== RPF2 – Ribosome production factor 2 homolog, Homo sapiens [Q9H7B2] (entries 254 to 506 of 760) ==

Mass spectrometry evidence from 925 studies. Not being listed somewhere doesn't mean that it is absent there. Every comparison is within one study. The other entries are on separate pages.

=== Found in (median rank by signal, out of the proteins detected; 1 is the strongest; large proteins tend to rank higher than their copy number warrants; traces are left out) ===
- JHOC-5 cells; #2300 of 6900 (2 studies, 2100 to 2500)
- C-28/I2 cells; #1700 of 3800 (1 study)
- H1944 cells; #1400 of 2700 (1 study)
- cancer-associated fibroblasts; #2300 of 6700 (2 studies, 1600 to 2900)
- mesangial cells; #2300 of 6800 (1 study)
- fibroblasts; #2100 of 5700 (6 studies, 1100 to 3600)
- breast tumor; #1800 of 4400 (2 studies, 1200 to 2500)
- low-grade serous ovarian carcinoma cell lines; #2100 of 5500 (1 study)
- LS174T cells; #1900 of 4700 (2 studies)
- mesenchymal stem cells; #1900 of 4800 (4 studies, 1400 to 2100)
- blastocyst; #2200 of 5800 (1 study)
- Ewing sarcoma cells; #2400 of 7300 (1 study)
- skin organoid epidermis; #2400 of 7100 (1 study)
- intrahepatic cholangiocarcinoma cell lines; #1500 of 2700 (1 study)
- kidney tubular epithelial cells; #2700 of 9200 (1 study)
- iPSC-derived neurons; #2400 of 6800 (6 studies, 1300 to 3900)
- mobilized peripheral blood CD34+ cells; #2600 of 8300 (1 study)
- BT-474 cells; #2200 of 5800 (4 studies, 1700 to 4100)
- BT40 cells; #2000 of 4600 (1 study)
- SUM159PT cells; #2100 of 5600 (5 studies, 1300 to 3000)
- OCI-AML5 cells; #2200 of 5900 (1 study)
- SNU-C5 cells; #2600 of 8000 (1 study)
- RPMI-8226 cells; #2300 of 6200 (2 studies, 2000 to 2600)
- 2102Ep cells; #1600 of 3200 (1 study)
- breast; #2200 of 5900 (1 study)
- Caco-2 cells (Homo sapiens with Severe acute respiratory syndrome coronavirus 2); #2100 of 5100 (4 studies, 1800 to 3000)
- bronchial epithelial cells; #2000 of 4600 (2 studies, 1600 to 2300)
- 786-O cells; #1400 of 2200 (1 study)
- endothelial colony forming cells; #2700 of 8300 (1 study)
- Jurkat cells; #2300 of 5900 (10 studies, middle half 1900 to 2500)
- foreskin fibroblasts; #2100 of 5100 (2 studies, 2000 to 2200)
- astrocytes; #2000 of 4800 (2 studies, 1800 to 2300)
- MM6 cells; #2300 of 5900 (1 study)
- brain; #2400 of 6300 (1 study)
- induced regulatory T cells; #1800 of 3500 (1 study)
- DU145 cells; #2300 of 6200 (2 studies, 2100 to 2600)
- OVCAR-8 cells; #2300 of 6000 (3 studies, 1500 to 2600)
- CD4+CCR6+ T cells; #2100 of 5000 (1 study)
- CD34+ hematopoietic stem/progenitor cells; #2500 of 7000 (1 study)
- Hep3B2.1-7 cells; #2400 of 6600 (1 study)
- C3A cells; #1800 of 3400 (1 study)
- breast cell lines; #1500 of 2300 (1 study)
- LS1034 cells; #2700 of 7900 (1 study)
- MCF7 and T47D cells; #2600 of 7400 (1 study)
- SK-MEL-239 cells; #2100 of 4700 (1 study)
- exocrine pancreas parenchyma; #2300 of 5900 (1 study)
- kidney endothelial cells; #2800 of 8500 (1 study)
- peripheral blood leukemia cells; #2300 of 5600 (3 studies, 2200 to 2600)
- HFF-1 cells; #2100 of 4700 (4 studies, 1400 to 2300)
- MOLT-4 cells; #2400 of 6100 (1 study)
- iPSC-derived astrocytes; #2500 of 6800 (4 studies, 1000 to 4400)
- bladder cancer cell lines; #2100 of 4900 (1 study)
- SUIT-2 cells; #1500 of 2300 (2 studies, 1400 to 1600)
- SW48 cells; #1800 of 3400 (1 study)
- HPAF-II cells; #2200 of 4900 (1 study)
- VCaP cells; #2400 of 6300 (2 studies, 1700 to 3200)
- astrocytes (Homo sapiens with Human immunodeficiency virus 1 with Severe acute respiratory syndrome coronavirus 2); #2300 of 5600 (1 study)
- SeAx cells; #1800 of 3500 (1 study)
- liver sinusoidal endothelial cells; #2500 of 6800 (1 study)
- ML-2 cells; #2300 of 5800 (1 study)
- MDA-MB-231 cells; #2200 of 4900 (27 studies, middle half 1700 to 2700)
- brain endothelial cells; #2800 of 8500 (1 study)
- iPSC-derived neuronal cells; #2700 of 7600 (1 study)
- keratinocytes; #2000 of 4200 (4 studies, 1400 to 2700)
- HK-2 cells (Homo sapiens with Severe acute respiratory syndrome coronavirus 2); #2000 of 4300 (1 study)
- pancreatic stellate cells; #2000 of 4200 (1 study)
- RPE1 cells; #1900 of 3800 (4 studies, 1400 to 2000)
- A549 cells (Homo sapiens with Simian adenovirus Y25 with Severe acute respiratory syndrome coronavirus 2); #2500 of 6400 (1 study)
- vertebra bone marrow; #2300 of 5400 (1 study)
- HLE-B3 cells; #2100 of 4600 (1 study)
- skull; #1800 of 3300 (1 study)
- Mono-Mac-6 cells; #2400 of 6000 (1 study)
- urothelial cells (Homo sapiens with BK polyomavirus); #2700 of 7500 (1 study)
- KM12C cells; #2600 of 6800 (1 study)
- HCT-15 cells; #2300 of 5400 (1 study)
- PNT1A cells; #2300 of 5300 (1 study)
- GSC456 glioblastoma stem cells; #2600 of 7000 (1 study)
- MRC-5 cells (Homo sapiens with Simian adenovirus Y25 with Severe acute respiratory syndrome coronavirus 2); #2400 of 5900 (1 study)
- pericytes (Homo sapiens with Human immunodeficiency virus 1 with Severe acute respiratory syndrome coronavirus 2); #2600 of 6500 (1 study)
- MOLT-16 cells; #1800 of 3400 (1 study)
- leukemic stem/progenitor cells; #2800 of 7800 (1 study)
- NT2-D1 cells; #2200 of 4800 (1 study)
- adipocytes; #1800 of 3000 (1 study)
- NCI-H838 cells; #1800 of 3100 (1 study)
- astrocytes (Homo sapiens with Severe acute respiratory syndrome coronavirus 2); #2400 of 5600 (1 study)
- BxPC-3 cells; #1900 of 3400 (2 studies, 1800 to 1900)
- cardiac microtissue; #1800 of 3300 (1 study)
- intracellular in epithelial cells (Pseudomonas aeruginosa with Homo sapiens); #2100 of 4200 (1 study)
- OMM2.5 cells; #1900 of 3400 (1 study)
- pancreatic islets; #2500 of 5800 (2 studies, 1400 to 3500)
- MRC-5 cells; #2200 of 4700 (2 studies, 1600 to 2900)
- amniotic fluid cells; #1700 of 2700 (1 study)
- Ishikawa cells; #2700 of 6800 (1 study)
- umbilical vein endothelial cells; #2500 of 5900 (2 studies, 2300 to 2600)
- lung endothelial cells; #3000 of 8500 (1 study)
- Panc 10.05 cells; #2400 of 5500 (1 study)
- ERα-CALUX cells; #2200 of 4700 (1 study)
- OCI-AML3 cells; #2100 of 4300 (3 studies, 2000 to 2200)
- RPTEC/TERT1 cells; #2100 of 4000 (1 study)
- pericytes (Homo sapiens with Severe acute respiratory syndrome coronavirus 2); #2600 of 6500 (1 study)
- organotypic epidermis; #2700 of 6700 (1 study)
- N/TERT keratinocytes; #2200 of 4700 (1 study)
- H4 cells; #2300 of 5100 (1 study)
- skin fibroblasts; #2200 of 4500 (6 studies, 1700 to 3900)
- fibroblasts (Homo sapiens with human cytomegalovirus); #2700 of 6600 (1 study)
- HFFF-TERT fibroblasts; #2700 of 6900 (2 studies, 2300 to 3200)
- endothelial cells; #2200 of 4300 (1 study)
- A549-hACE2 cells (Homo sapiens with Severe acute respiratory syndrome coronavirus 2); #2700 of 6700 (1 study)
- ACHN cells; #1900 of 3400 (1 study)
- T47D cells; #2500 of 5600 (5 studies, 1700 to 3500)
- diffuse intrinsic pontine glioma cells; #1700 of 2600 (1 study)
- HFFF-TERT fibroblasts (Homo sapiens with Vaccinia virus); #2800 of 6900 (2 studies, 2300 to 3200)
- SET-2 cells; #2600 of 5900 (1 study)
- PL45 cells; #1700 of 2500 (1 study)
- hepatic stellate cells; #2700 of 6400 (1 study)
- A549-hACE2 cells; #2700 of 6700 (1 study)
- hematopoietic stem cells; #2000 of 3500 (1 study)
- QH cells; #2000 of 3500 (1 study)
- urothelial cells; #2900 of 7500 (1 study)
- NB1 cells; #3100 of 8300 (2 studies, 2300 to 3800)
- aortic endothelial cells; #3100 of 8600 (1 study)
- SK-BR-3 cells; #2200 of 4400 (2 studies, 1900 to 2600)
- THP-1 cells (Homo sapiens with Mycobacterium marinum); #1900 of 3100 (1 study)
- H226 cells; #1900 of 3100 (1 study)
- Caki-2 cells; #1900 of 3300 (1 study)
- BT12 cells; #1600 of 2400 (1 study)
- skin tumor; #2700 of 6500 (1 study)
- glioblastoma cells; #2800 of 6800 (4 studies, 1700 to 6200)
- OECM-1 cells; #2800 of 6700 (1 study)
- HSC-6 cells; #1900 of 3200 (1 study)
- bronchial epithelial cells (Homo sapiens with Severe acute respiratory syndrome coronavirus 2); #2500 of 5400 (1 study)
- A1847 cells; #2300 of 4400 (1 study)
- cholangiocytes; #3000 of 7500 (1 study)
- P12-ICHIKAWA cells; #2000 of 3300 (1 study)
- bronchial epithelial cells (Homo sapiens with Severe acute respiratory syndrome-related coronavirus); #2500 of 5400 (1 study)
- renal proximal tubular epithelial cells; #3000 of 7500 (1 study)
- renal proximal tubular epithelial cells (Homo sapiens with BK polyomavirus); #3000 of 7500 (1 study)
- NCI-H23 cells; #2700 of 6100 (2 studies, 1600 to 3700)
- HFF-1 cells (Homo sapiens with Human betaherpesvirus 5); #2500 of 5100 (1 study)
- iPSC-derived neural cells; #3200 of 8300 (1 study)
- SK-N-SH cells; #2000 of 3300 (1 study)
- SK-N-SH cells (Homo sapiens with West Nile virus); #2000 of 3200 (1 study)
- SCC-25 cells; #2000 of 3300 (1 study)
- HFFF2 cells; #2900 of 6700 (1 study)
- peripheral blood AML blasts; #2600 of 5500 (1 study)
- enteroids; #2800 of 6300 (1 study)
- blood outgrowth endothelial cells; #3200 of 8300 (1 study)
- MKL-1 cells (Homo sapiens with Merkel cell polyomavirus); #2200 of 3900 (1 study)
- HFFF-TERT fibroblasts (Homo sapiens with human cytomegalovirus); #2700 of 5800 (1 study)
- A-498 cells; #2600 of 5300 (2 studies, 2100 to 3000)
- IGROV1 cells; #2500 of 5200 (1 study)
- SK-N-SH cells (Homo sapiens with Japanese encephalitis virus); #2000 of 3200 (1 study)
- pancreatic tumor; #3200 of 8200 (2 studies, 3100 to 3300)
- bone marrow plasma cells; #2500 of 4900 (2 studies, 1500 to 3500)
- liver endothelial cells; #3300 of 8400 (1 study)
- peripheral blood leukocytes; #2300 of 4100 (1 study)
- brainstem organoids; #1900 of 3000 (1 study)
- skeletal muscle myotubes; #2100 of 3600 (1 study)
- 451Lu cells; #2200 of 4000 (1 study)
- HFFF2 cells (Homo sapiens with Human betaherpesvirus 5); #2900 of 6800 (1 study)
- PL-21 cells; #2700 of 5700 (1 study)
- intermediate monocytes; #2300 of 4100 (1 study)
- metastatic pancreatic ductal adenocarcinoma tumor; #3000 of 7000 (1 study)
- peripheral blood mononuclear cells; #2800 of 6300 (3 studies, 2500 to 4200)
- A2780 cells; #3100 of 7300 (3 studies, 1500 to 3400)
- glioblastoma primary cells; #2000 of 3200 (1 study)
- cardiac endothelial cells; #3300 of 8400 (1 study)
- NIH:OVCAR-3 cells; #2500 of 4900 (1 study)
- pancreas; #2900 of 6200 (3 studies, 2300 to 4200)
- MDA-MB-231-LM2 cells; #2700 of 5600 (1 study)
- KMS-34 cells; #2500 of 4700 (1 study)
- AML blasts; #2800 of 5800 (2 studies, 1900 to 3700)
- COR-L24 cells; #3400 of 8500 (1 study)
- EBC-1 cells; #3100 of 7100 (1 study)
- choroid plexus organoids; #2900 of 6300 (1 study)
- Burkitt lymphoma tumor; #2600 of 4900 (1 study)
- adrenal gland; #3100 of 6900 (2 studies, 3000 to 3100)
- Expi293F cells; #2200 of 3400 (1 study)
- bone marrow mesenchymal stromal cells; #2600 of 4800 (2 studies, 2400 to 2800)
- stem cell-derived islets; #2500 of 4700 (1 study)
- CD4+ CAR-T cells; #2700 of 5100 (1 study)
- skin; #2600 of 5000 (2 studies, 1900 to 3300)
- CCRF-CEM cells; #2300 of 3600 (1 study)
- cerebral organoids; #3000 of 6500 (6 studies, 1500 to 4400)
- cardiac fibroblasts; #2400 of 3900 (1 study)
- pelvis; #2800 of 5400 (1 study)
- SK-N-BE(2) cells; #3100 of 6600 (2 studies, 1100 to 5000)
- skeletal muscle; #2700 of 5100 (1 study)
- iPSC-derived microglia; #3100 of 6700 (2 studies)
- liver metastasis; #3200 of 7000 (1 study)
- BJ-5ta cells; #3100 of 6400 (1 study)
- monocyte-derived macrophages; #2900 of 5700 (3 studies, 1600 to 3800)
- granulosa cells; #2600 of 4600 (1 study)
- myotubes; #2300 of 3700 (2 studies, 1700 to 3000)
- melanoma; #3300 of 7300 (1 study)
- THP-1 macrophages (Homo sapiens with Vaccinia virus); #3300 of 7200 (1 study)
- HPB-ALL cells; #2200 of 3200 (1 study)
- AML cells; #3000 of 5800 (4 studies, 2300 to 3300)
- MCF7-TR cells; #2200 of 3100 (1 study)
- naive T cells; #2900 of 5400 (1 study)
- pancreatic stroma; #2900 of 5300 (1 study)
- ovarian tumor; #3400 of 7300 (3 studies, 2800 to 4000)
- U251 cells; #3200 of 6600 (2 studies, 2900 to 3500)
- esophagus; #3000 of 5900 (2 studies, 2900 to 3200)
- KGN cells; #2700 of 4600 (2 studies, 2600 to 2700)
- liver spheroids; #3100 of 5900 (1 study)
- iPSC-derived midbrain progenitor cells; #3300 of 6700 (1 study)
- WaGa cells (Homo sapiens with Merkel cell polyomavirus); #2500 of 4000 (1 study)
- endometrium; #2500 of 4000 (1 study)
- HCCLM3 cells; #3100 of 5800 (1 study)
- synovial membrane; #3300 of 7000 (1 study)
- HSB-2 cells; #2300 of 3300 (1 study)
- colorectal tumor; #3600 of 8000 (2 studies, 1500 to 5700)
- tonsil; #2900 of 5000 (1 study)
- colon organoids; #3500 of 7500 (1 study)
- pancreatic duct-like organoids; #2900 of 5000 (2 studies, 1500 to 4300)
- retinal pigment epithelium; #3400 of 7100 (1 study)
- MEL202 R625G-DEG cells; #3600 of 7900 (1 study)
- fibroblasts (Homo sapiens with Murine respirovirus); #3500 of 7300 (1 study)
- brain microvascular endothelial cells; #3000 of 5300 (3 studies, 3000 to 3700)
- kidney organoids; #2700 of 4200 (1 study)
- articular chondrocytes; #3600 of 7200 (1 study)
- hepatocytes; #3000 of 5200 (2 studies, 2700 to 3400)
- HEL cells; #3100 of 5500 (1 study)
- memory T cells; #3200 of 5500 (1 study)
- pelvis bone marrow; #3200 of 5500 (1 study)
- HaCaT cells (Homo sapiens with Human alphaherpesvirus 1); #3200 of 5800 (1 study)
- SK-OV-3 cells; #3000 of 4800 (3 studies, 2100 to 3300)
- cortical organoids; #3300 of 6100 (1 study)
- AC16 cells; #3500 of 6500 (2 studies, 2400 to 4600)
- AsPC-1 cells; #3500 of 6700 (1 study)
- dermal fibroblasts; #3300 of 5900 (5 studies, 2100 to 4100)
- colorectal adenoma; #3100 of 5200 (2 studies, 3100 to 3200)
- CaOV3 cells; #3100 of 5000 (1 study)
- lymphoma cell lines; #4200 of 9100 (1 study)
- induced hepatocytes; #3300 of 5900 (1 study)
- lung microvascular endothelial cells; #3000 of 4600 (1 study)
- KBM-7 cells; #3800 of 7500 (1 study)
- OVSAHO cells; #3100 of 5000 (1 study)
- jejunal enteroids; #3600 of 6700 (1 study)
- MM.1S cells; #3400 of 5900 (7 studies, 2100 to 4000)
- lung adenocarcinoma cells; #3700 of 7100 (2 studies, 2000 to 5400)
- LM3 cells; #3200 of 5300 (1 study)
- synovial fibroblasts; #3400 of 6000 (1 study)
- lentoid bodies; #4200 of 8700 (1 study)
- dentate gyrus; #3100 of 4900 (1 study)
- telencephalic organoids; #3500 of 5900 (1 study)
- MFM223 and MDA-MB-231 cells; #3800 of 6900 (1 study)
- cervical squamous cell carcinoma cells; #3600 of 6300 (1 study)
- intestinal epithelial cell monolayers; #3400 of 5500 (1 study)
- Capan-2 cells; #3200 of 4900 (1 study)
- AGS cells; #3300 of 5300 (3 studies, 1800 to 3400)
- colon; #3400 of 5600 (2 studies, 3000 to 3800)